Title: EPS8L3, EPS8 like 3 in Sus scrofa

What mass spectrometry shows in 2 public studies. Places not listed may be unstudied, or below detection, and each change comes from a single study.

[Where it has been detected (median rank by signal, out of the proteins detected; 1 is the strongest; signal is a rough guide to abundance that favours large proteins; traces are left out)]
- jejunum: #450 of 3500 (1 study)
- duodenum: #500 of 3500 (1 study)
- jejunum: #480 of 1300 (1 study)
- stomach pylorus: #810 of 3000 (1 study)
- stomach fundus: #730 of 2400 (1 study)
- ileum: #1100 of 3300 (1 study)
- jejunum (Sus scrofa domesticus with Porcine epidemic diarrhea virus): #690 of 1300 (1 study)
- cecum: #1300 of 3500 (1 study)
- distal colon: #1300 of 3200 (1 study)
- proximal colon: #2100 of 3500 (1 study)

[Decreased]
- PEDV infection vs uninfected control — jejunum of 7-day-old piglets — 2× (n=7)

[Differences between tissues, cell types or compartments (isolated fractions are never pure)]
- jejunum vs proximal colon — gastrointestinal mucus of adult pig — 1.9× higher (n=3)